Escherichia coli nsrR (HTH-type transcriptional repressor NsrR)

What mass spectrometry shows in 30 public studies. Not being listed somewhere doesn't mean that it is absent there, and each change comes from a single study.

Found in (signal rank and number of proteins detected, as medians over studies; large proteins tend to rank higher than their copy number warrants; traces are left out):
- biofilm: #1200 of 2500 (1 study)
- cultured cells (Escherichia coli with Escherichia virus T7): #1300 of 2700 (1 study)
- cultured cells: #1200 of 2200 (22 studies, middle half 1000 to 1400)
- cultured cells (Escherichia coli with Escherichia phage hildybeyeler): #1500 of 2400 (1 study)

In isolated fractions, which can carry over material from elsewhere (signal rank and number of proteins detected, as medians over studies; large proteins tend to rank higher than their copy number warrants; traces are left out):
- cultured cells, soluble high molecular weight fraction: #540 of 1800 (1 study)

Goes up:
- Escherichia coli K-12 cells growing in LB; 90 min outgrowth vs stationary phase (0 min): 4.1× (n=2)
- Escherichia coli BW25113 cells grown in M9 minimal medium; glucose plus casamino acids vs glucose only, wild type: 1.6× (n=3)

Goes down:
- Escherichia coli K-12 MG1655 cells grown in MOPS glucose minimal medium; aerobic vs anaerobic growth, wild type: 1.8× (n=3)
- Escherichia coli K-12 DH5α cells grown in M9LB medium; exponential phase vs lag phase: 1.3× (n=3)
- Escherichia coli BW25113 cells grown anaerobically in LB with nitrate; 2,2'-dipyridyl (iron chelation) vs no chelator, in tusA deletion: 1.5× (n=3)